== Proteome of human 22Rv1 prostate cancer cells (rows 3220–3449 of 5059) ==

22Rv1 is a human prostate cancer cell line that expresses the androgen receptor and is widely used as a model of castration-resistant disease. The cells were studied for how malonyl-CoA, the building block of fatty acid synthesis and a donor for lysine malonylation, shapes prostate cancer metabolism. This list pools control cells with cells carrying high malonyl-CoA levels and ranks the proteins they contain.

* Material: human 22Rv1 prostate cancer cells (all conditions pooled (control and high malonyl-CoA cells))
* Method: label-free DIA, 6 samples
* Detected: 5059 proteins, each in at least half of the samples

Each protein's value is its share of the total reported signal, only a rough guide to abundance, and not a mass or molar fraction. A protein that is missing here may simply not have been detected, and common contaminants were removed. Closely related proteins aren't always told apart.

3220. SIAE (Sialate O-acetylesterase) [Q9HAT2]  23 ppm
3221. RIDA (2-iminobutanoate/2-iminopropanoate deaminase) [P52758]  23 ppm
3222. HARS2 (Histidine--tRNA ligase, mitochondrial) [P49590]  23 ppm
3223. PAPOLA (Poly(A) polymerase alpha) [P51003]  23 ppm
3224. CT45A10/CT45A3/CT45A1/… (Cancer/testis antigen family 45 member A10) [P0DMU9]  23 ppm
3225. CD2BP2 (CD2 antigen cytoplasmic tail-binding protein 2) [O95400]  23 ppm
3226. SRPK2 (SRSF protein kinase 2) [P78362]  23 ppm
3227. GMPPB (Mannose-1-phosphate guanylyltransferase catalytic subunit beta) [Q9Y5P6]  23 ppm
3228. FAH (Fumarylacetoacetase) [P16930]  23 ppm
3229. PDE8B (High affinity cAMP-specific and IBMX-insensitive 3',5'-cyclic phosphodiesterase 8B) [O95263]  23 ppm
3230. NADK (NAD kinase) [O95544]  23 ppm
3231. GALM (Galactose mutarotase) [Q96C23]  23 ppm
3232. MAP3K20 (Mitogen-activated protein kinase kinase kinase 20) [Q9NYL2]  23 ppm
3233. EIF2B5 (Translation initiation factor eIF2B subunit epsilon) [Q13144]  23 ppm
3234. REXO2 (Oligoribonuclease, mitochondrial) [Q9Y3B8]  23 ppm
3235. TGOLN2 (Trans-Golgi network integral membrane protein 2) [O43493]  23 ppm
3236. SLC25A32 (Solute carrier family 25 member 32) [Q9H2D1]  23 ppm
3237. SLC25A4 (ADP/ATP translocase 1) [P12235]  23 ppm
3238. SLC35E1 (Solute carrier family 35 member E1) [Q96K37]  23 ppm
3239. AIFM2 (Ferroptosis suppressor protein 1) [Q9BRQ8]  23 ppm
3240. PBXIP1 (Pre-B-cell leukemia transcription factor-interacting protein 1) [Q96AQ6]  23 ppm
3241. BACC1 (BPTF-associated chromatin complex component 1) [Q8IXM2]  23 ppm
3242. CCNB1 (G2/mitotic-specific cyclin-B1) [P14635]  23 ppm
3243. ITGA1 (Integrin alpha-1) [P56199]  23 ppm
3244. ANAPC5 (Anaphase-promoting complex subunit 5) [Q9UJX4]  23 ppm
3245. UBE2M (NEDD8-conjugating enzyme Ubc12) [P61081]  23 ppm
3246. GALT (Galactose-1-phosphate uridylyltransferase) [P07902]  23 ppm
3247. STK10 (Serine/threonine-protein kinase 10) [O94804]  23 ppm
3248. EPN1 (Epsin-1) [Q9Y6I3]  23 ppm
3249. FMNL1 (Formin-like protein 1) [O95466]  23 ppm
3250. CDK5RAP1 (Mitochondrial tRNA methylthiotransferase CDK5RAP1) [Q96SZ6]  23 ppm
3251. COL4A1/COL4A5 (Collagen alpha-1(IV) chain) [P02462]  23 ppm
3252. TRABD (TraB domain-containing protein) [Q9H4I3]  23 ppm
3253. NDUFAF4 (NADH dehydrogenase [ubiquinone] 1 alpha subcomplex assembly factor 4) [Q9P032]  23 ppm
3254. KCTD12 (BTB/POZ domain-containing protein KCTD12) [Q96CX2]  23 ppm
3255. VRK2 (Serine/threonine-protein kinase VRK2) [Q86Y07]  23 ppm
3256. TLCD1 (TLC domain-containing protein 1) [Q96CP7]  23 ppm
3257. SPAG5 (Sperm-associated antigen 5) [Q96R06]  23 ppm
3258. DDX31 (ATP-dependent DNA helicase DDX31) [Q9H8H2]  23 ppm
3259. DNAJC12 (DnaJ homolog subfamily C member 12) [Q9UKB3]  23 ppm
3260. CCDC59 (Thyroid transcription factor 1-associated protein 26) [Q9P031]  23 ppm
3261. GABPA (GA-binding protein alpha chain) [Q06546]  23 ppm
3262. SYVN1 (E3 ubiquitin-protein ligase synoviolin) [Q86TM6]  23 ppm
3263. NEDD8 (Ubiquitin-like protein NEDD8) [Q15843]  22 ppm, seen in 5 of 6
3264. LLGL2 (LLGL scribble cell polarity complex component 2) [Q6P1M3]  22 ppm
3265. COIL (Coilin) [P38432]  22 ppm
3266. FNTA (Protein farnesyltransferase/geranylgeranyltransferase type-1 subunit alpha) [P49354]  22 ppm
3267. RRM2 (Ribonucleoside-diphosphate reductase subunit M2) [P31350]  22 ppm
3268. MYO6 (Unconventional myosin-VI) [Q9UM54]  22 ppm
3269. BNIP3L (BCL2/adenovirus E1B 19 kDa protein-interacting protein 3-like) [O60238]  22 ppm
3270. POLR3D (DNA-directed RNA polymerase III subunit RPC4) [P05423]  22 ppm
3271. TOR1B (Torsin-1B) [O14657]  22 ppm
3272. ABHD12 (Lysophosphatidylserine lipase ABHD12) [Q8N2K0]  22 ppm
3273. CTDP1 (RNA polymerase II subunit A C-terminal domain phosphatase) [Q9Y5B0]  22 ppm
3274. ARIH2 (E3 ubiquitin-protein ligase ARIH2) [O95376]  22 ppm
3275. PGM3 (Phosphoacetylglucosamine mutase) [O95394]  22 ppm
3276. KIF22 (Kinesin-like protein KIF22) [Q14807]  22 ppm
3277. EXOC7 (Exocyst complex component 7) [Q9UPT5]  22 ppm
3278. RAB23 (Ras-related protein Rab-23) [Q9ULC3]  22 ppm
3279. SSU72 (RNA polymerase II subunit A C-terminal domain phosphatase SSU72) [Q9NP77]  22 ppm
3280. HSD17B8 ((3R)-3-hydroxyacyl-CoA dehydrogenase) [Q92506]  22 ppm
3281. EXOC1 (Exocyst complex component 1) [Q9NV70]  22 ppm
3282. URB2 (Unhealthy ribosome biogenesis protein 2 homolog) [Q14146]  22 ppm
3283. TMEM126A (Transmembrane protein 126A) [Q9H061]  22 ppm
3284. MED24 (Mediator of RNA polymerase II transcription subunit 24) [O75448]  22 ppm
3285. POMK (Protein O-mannose kinase) [Q9H5K3]  22 ppm
3286. PITPNA (Phosphatidylinositol transfer protein alpha isoform) [Q00169]  22 ppm
3287. DDX41 (Probable ATP-dependent RNA helicase DDX41) [Q9UJV9]  22 ppm
3288. PPP1R7 (Protein phosphatase 1 regulatory subunit 7) [Q15435]  22 ppm
3289. MRPS33 (Small ribosomal subunit protein mS33) [Q9Y291]  22 ppm
3290. PEX16 (Peroxisomal membrane protein PEX16) [Q9Y5Y5]  22 ppm
3291. RBMS1 (RNA-binding motif, single-stranded-interacting protein 1) [P29558]  22 ppm
3292. TBC1D13 (TBC1 domain family member 13) [Q9NVG8]  22 ppm
3293. CGGBP1 (CGG triplet repeat-binding protein 1) [Q9UFW8]  22 ppm
3294. EXOC5 (Exocyst complex component 5) [O00471]  22 ppm
3295. POGLUT3 (Protein O-glucosyltransferase 3) [Q7Z4H8]  22 ppm
3296. MAPK14 (Mitogen-activated protein kinase 14) [Q16539]  22 ppm
3297. SMC5 (Structural maintenance of chromosomes protein 5) [Q8IY18]  22 ppm
3298. ATP2B4 (Plasma membrane calcium-transporting ATPase 4) [P23634]  22 ppm
3299. WIZ (Protein Wiz) [O95785]  22 ppm
3300. EPS15 (Epidermal growth factor receptor substrate 15) [P42566]  22 ppm
3301. SCML2 (Sex comb on midleg-like protein 2) [Q9UQR0]  22 ppm
3302. CHCHD5 (Coiled-coil-helix-coiled-coil-helix domain-containing protein 5) [Q9BSY4]  22 ppm
3303. ELMO2 (Engulfment and cell motility protein 2) [Q96JJ3]  22 ppm
3304. INTS7 (Integrator complex subunit 7) [Q9NVH2]  22 ppm
3305. ETFDH (Electron transfer flavoprotein-ubiquinone oxidoreductase, mitochondrial) [Q16134]  22 ppm
3306. STAM (Signal transducing adapter molecule 1) [Q92783]  22 ppm
3307. SNX12 (Sorting nexin-12) [Q9UMY4]  22 ppm
3308. ANO8 (Anoctamin-8) [Q9HCE9]  22 ppm
3309. CLIC3 (Chloride intracellular channel protein 3) [O95833]  22 ppm
3310. SCO1 (Protein SCO1 homolog, mitochondrial) [O75880]  22 ppm
3311. RPGRIP1 (X-linked retinitis pigmentosa GTPase regulator-interacting protein 1) [Q96KN7]  22 ppm
3312. MAP2K1 (Dual specificity mitogen-activated protein kinase kinase 1) [Q02750]  22 ppm
3313. ZNF185 (Zinc finger protein 185) [O15231]  22 ppm
3314. PELO (Protein pelota homolog) [Q9BRX2]  22 ppm
3315. KLF4 (Krueppel-like factor 4) [O43474]  22 ppm
3316. MRPL51 (Large ribosomal subunit protein mL51) [Q4U2R6]  22 ppm
3317. GCLC (Glutamate--cysteine ligase catalytic subunit) [P48506]  22 ppm
3318. MED28 (Mediator of RNA polymerase II transcription subunit 28) [Q9H204]  22 ppm
3319. STAMBPL1 (AMSH-like protease) [Q96FJ0]  22 ppm
3320. NDUFS5 (NADH dehydrogenase [ubiquinone] iron-sulfur protein 5) [O43920]  22 ppm
3321. BABAM2 (BRISC and BRCA1-A complex member 2) [Q9NXR7]  22 ppm
3322. MAN2B1 (Lysosomal alpha-mannosidase) [O00754]  22 ppm
3323. HDDC2 (5'-deoxynucleotidase HDDC2) [Q7Z4H3]  21 ppm
3324. RSU1 (Ras suppressor protein 1) [Q15404]  21 ppm
3325. EEIG2 (EEIG family member 2) [Q5T8I3]  21 ppm
3326. VPS4A (Vacuolar protein sorting-associated protein 4A) [Q9UN37]  21 ppm
3327. NHLRC2 (NHL repeat-containing protein 2) [Q8NBF2]  21 ppm
3328. KAT7 (Histone acetyltransferase KAT7) [O95251]  21 ppm
3329. OSBPL1A (Oxysterol-binding protein-related protein 1) [Q9BXW6]  21 ppm
3330. CASP9 (Caspase-9) [P55211]  21 ppm
3331. GALNT7 (N-acetylgalactosaminyltransferase 7) [Q86SF2]  21 ppm
3332. CD99 (CD99 antigen) [P14209]  21 ppm
3333. KANK2 (KN motif and ankyrin repeat domain-containing protein 2) [Q63ZY3]  21 ppm
3334. GOPC (Golgi-associated PDZ and coiled-coil motif-containing protein) [Q9HD26]  21 ppm
3335. COQ3 (Ubiquinone biosynthesis O-methyltransferase, mitochondrial) [Q9NZJ6]  21 ppm
3336. ACADS (Short-chain specific acyl-CoA dehydrogenase, mitochondrial) [P16219]  21 ppm
3337. MTMR9 (Myotubularin-related protein 9) [Q96QG7]  21 ppm
3338. PKN2 (Serine/threonine-protein kinase N2) [Q16513]  21 ppm
3339. TUBB4A (Tubulin beta-4A chain) [P04350]  21 ppm
3340. UBE2S (Ubiquitin-conjugating enzyme E2 S) [Q16763]  21 ppm
3341. MORF4L1 (Mortality factor 4-like protein 1) [Q9UBU8]  21 ppm
3342. DR1 (Protein Dr1) [Q01658]  21 ppm
3343. PLD3 (5'-3' exonuclease PLD3) [Q8IV08]  21 ppm
3344. ANKMY2 (Ankyrin repeat and MYND domain-containing protein 2) [Q8IV38]  21 ppm
3345. FOSL2 (Fos-related antigen 2) [P15408]  21 ppm
3346. APOO (MICOS complex subunit MIC26) [Q9BUR5]  21 ppm
3347. FIBP (Acidic fibroblast growth factor intracellular-binding protein) [O43427]  21 ppm
3348. TOR1A (Torsin-1A) [O14656]  21 ppm
3349. IRF3 (Interferon regulatory factor 3) [Q14653]  21 ppm
3350. NDUFB1 (NADH dehydrogenase [ubiquinone] 1 beta subcomplex subunit 1) [O75438]  21 ppm
3351. PM20D2 (Xaa-Arg dipeptidase) [Q8IYS1]  21 ppm
3352. PRMT9 (Protein arginine N-methyltransferase 9) [Q6P2P2]  21 ppm
3353. GOLM1 (Golgi membrane protein 1) [Q8NBJ4]  21 ppm
3354. SLC25A15 (Mitochondrial ornithine transporter 1) [Q9Y619]  21 ppm
3355. CTPS2 (CTP synthase 2) [Q9NRF8]  21 ppm
3356. SETD7 (Histone-lysine N-methyltransferase SETD7) [Q8WTS6]  21 ppm
3357. SRCAP (Helicase SRCAP) [Q6ZRS2]  21 ppm
3358. SLC29A1 (Equilibrative nucleoside transporter 1) [Q99808]  21 ppm
3359. ARHGAP18 (Rho GTPase-activating protein 18) [Q8N392]  21 ppm
3360. GBA1 (Lysosomal acid glucosylceramidase) [P04062]  21 ppm
3361. PLA2G4A (Cytosolic phospholipase A2) [P47712]  21 ppm
3362. METTL16 (RNA N(6)-adenosine-methyltransferase METTL16) [Q86W50]  21 ppm
3363. MYCBP2 (E3 ubiquitin-protein ligase MYCBP2) [O75592]  21 ppm
3364. ATP5MF (ATP synthase F(0) complex subunit f, mitochondrial) [P56134]  21 ppm
3365. POLR2I (DNA-directed RNA polymerase II subunit RPB9) [P36954]  20 ppm
3366. NUSAP1 (Nucleolar and spindle-associated protein 1) [Q9BXS6]  20 ppm
3367. GMPPA (Mannose-1-phosphate guanylyltransferase regulatory subunit alpha) [Q96IJ6]  20 ppm
3368. COPS7B (COP9 signalosome complex subunit 7b) [Q9H9Q2]  20 ppm
3369. DPY19L1 (Protein C-mannosyl-transferase DPY19L1) [Q2PZI1]  20 ppm
3370. MOSPD2 (Motile sperm domain-containing protein 2) [Q8NHP6]  20 ppm
3371. STRN3 (Striatin-3) [Q13033]  20 ppm
3372. MLST8 (Target of rapamycin complex subunit LST8) [Q9BVC4]  20 ppm
3373. LAMB3 (Laminin subunit beta-3) [Q13751]  20 ppm
3374. SNTB2 (Beta-2-syntrophin) [Q13425]  20 ppm
3375. OVCA2 (Esterase OVCA2) [Q8WZ82]  20 ppm
3376. GDAP1 (Ganglioside-induced differentiation-associated protein 1) [Q8TB36]  20 ppm
3377. TRMT5 (tRNA (guanine(37)-N(1))-methyltransferase) [Q32P41]  20 ppm
3378. PRKAG1 (5'-AMP-activated protein kinase subunit gamma-1) [P54619]  20 ppm
3379. LZIC (Protein LZIC) [Q8WZA0]  20 ppm
3380. PNKP (Bifunctional polynucleotide phosphatase/kinase) [Q96T60]  20 ppm
3381. ZNF687 (Zinc finger protein 687) [Q8N1G0]  20 ppm
3382. ZCRB1 (Zinc finger CCHC-type and RNA-binding motif-containing protein 1) [Q8TBF4]  20 ppm
3383. EXOSC8 (Exosome complex component RRP43) [Q96B26]  20 ppm
3384. MUC1 (Mucin-1) [P15941]  20 ppm
3385. HDGFL3 (Hepatoma-derived growth factor-related protein 3) [Q9Y3E1]  20 ppm
3386. NCBP3 (Nuclear cap-binding protein subunit 3) [Q53F19]  20 ppm
3387. RBM42 (RNA-binding protein 42) [Q9BTD8]  20 ppm
3388. CDYL (Chromodomain Y-like protein) [Q9Y232]  20 ppm
3389. OTUD4 (OTU domain-containing protein 4) [Q01804]  20 ppm
3390. TRIP4 (Activating signal cointegrator 1) [Q15650]  20 ppm
3391. NAPG (Gamma-soluble NSF attachment protein) [Q99747]  20 ppm
3392. THNSL1 (Threonine synthase-like 1) [Q8IYQ7]  20 ppm
3393. TK1 (Thymidine kinase, cytosolic) [P04183]  20 ppm
3394. RIN1 (Ras and Rab interactor 1) [Q13671]  20 ppm
3395. LSM5 (U6 snRNA-associated Sm-like protein LSm5) [Q9Y4Y9]  20 ppm
3396. VANGL1 (Vang-like protein 1) [Q8TAA9]  20 ppm
3397. ZNF787 (Zinc finger protein 787) [Q6DD87]  20 ppm
3398. MRPL24 (Large ribosomal subunit protein uL24m) [Q96A35]  20 ppm
3399. RTCA (RNA 3'-terminal phosphate cyclase) [O00442]  20 ppm
3400. IVNS1ABP (Influenza virus NS1A-binding protein) [Q9Y6Y0]  20 ppm
3401. OSTF1 (Osteoclast-stimulating factor 1) [Q92882]  20 ppm
3402. TP53RK (EKC/KEOPS complex subunit TP53RK) [Q96S44]  20 ppm
3403. GNA13 (Guanine nucleotide-binding protein subunit alpha-13) [Q14344]  20 ppm
3404. NFAT5 (Nuclear factor of activated T-cells 5) [O94916]  20 ppm
3405. SMN1 (Survival motor neuron protein) [Q16637]  20 ppm
3406. RIOX1 (Ribosomal oxygenase 1) [Q9H6W3]  20 ppm
3407. NDUFAF3 (NADH dehydrogenase [ubiquinone] 1 alpha subcomplex assembly factor 3) [Q9BU61]  20 ppm
3408. GNS (N-acetylglucosamine-6-sulfatase) [P15586]  20 ppm
3409. NHSL3 (NHS-like protein 3) [Q9P206]  20 ppm
3410. ARFGEF1 (Brefeldin A-inhibited guanine nucleotide-exchange protein 1) [Q9Y6D6]  20 ppm
3411. G6PC3 (Glucose-6-phosphatase 3) [Q9BUM1]  20 ppm
3412. MNAT1 (CDK-activating kinase assembly factor MAT1) [P51948]  20 ppm
3413. ATAD2B (ATPase family AAA domain-containing protein 2B) [Q9ULI0]  20 ppm
3414. NUMBL (Numb-like protein) [Q9Y6R0]  20 ppm
3415. HERC2 (E3 ubiquitin-protein ligase HERC2) [O95714]  20 ppm
3416. DLG3 (Disks large homolog 3) [Q92796]  20 ppm
3417. PINX1 (PIN2/TERF1-interacting telomerase inhibitor 1) [Q96BK5]  20 ppm
3418. SEC24B (Protein transport protein Sec24B) [O95487]  20 ppm
3419. LAGE3 (EKC/KEOPS complex subunit LAGE3) [Q14657]  20 ppm
3420. DEGS1 (Sphingolipid delta(4)-desaturase DES1) [O15121]  20 ppm
3421. ERAL1 (GTPase Era, mitochondrial) [O75616]  20 ppm
3422. LAMTOR3 (Ragulator complex protein LAMTOR3) [Q9UHA4]  20 ppm
3423. SLU7 (Pre-mRNA-splicing factor SLU7) [O95391]  20 ppm
3424. UBE3A (Ubiquitin-protein ligase E3A) [Q05086]  20 ppm
3425. TOP3B (DNA topoisomerase 3-beta-1) [O95985]  20 ppm
3426. MRPL41 (Large ribosomal subunit protein mL41) [Q8IXM3]  20 ppm
3427. CARS2 (Probable cysteine--tRNA ligase, mitochondrial) [Q9HA77]  20 ppm
3428. POLR1D (DNA-directed RNA polymerases I and III subunit RPAC2) [P0DPB6]  20 ppm
3429. PLK1 (Serine/threonine-protein kinase PLK1) [P53350]  20 ppm
3430. GPX8 (Probable glutathione peroxidase 8) [Q8TED1]  20 ppm
3431. PSMF1 (Proteasome inhibitor PI31 subunit) [Q92530]  20 ppm
3432. COG2 (Conserved oligomeric Golgi complex subunit 2) [Q14746]  20 ppm
3433. FN3K (Fructosamine-3-kinase) [Q9H479]  20 ppm
3434. PEX5 (Peroxisomal targeting signal 1 receptor) [P50542]  20 ppm
3435. UFSP2 (Ufm1-specific protease 2) [Q9NUQ7]  20 ppm
3436. RABEP1 (Rab GTPase-binding effector protein 1) [Q15276]  19 ppm
3437. MIER1 (Mesoderm induction early response protein 1) [Q8N108]  19 ppm
3438. TTC27 (Tetratricopeptide repeat protein 27) [Q6P3X3]  19 ppm
3439. KIF13A (Kinesin-like protein KIF13A) [Q9H1H9]  19 ppm
3440. MAPRE2 (Microtubule-associated protein RP/EB family member 2) [Q15555]  19 ppm
3441. MED8 (Mediator of RNA polymerase II transcription subunit 8) [Q96G25]  19 ppm
3442. CNOT11 (CCR4-NOT transcription complex subunit 11) [Q9UKZ1]  19 ppm
3443. CDK7 (Cyclin-dependent kinase 7) [P50613]  19 ppm
3444. DVL2 (Segment polarity protein dishevelled homolog DVL-2) [O14641]  19 ppm
3445. UBE2Q1 (Ubiquitin-conjugating enzyme E2 Q1) [Q7Z7E8]  19 ppm
3446. TIMM29 (Mitochondrial import inner membrane translocase subunit Tim29) [Q9BSF4]  19 ppm
3447. FASTKD5 (FAST kinase domain-containing protein 5, mitochondrial) [Q7L8L6]  19 ppm
3448. RPP40 (Ribonuclease P protein subunit p40) [O75818]  19 ppm
3449. RPP25 (Ribonuclease P protein subunit p25) [Q9BUL9]  19 ppm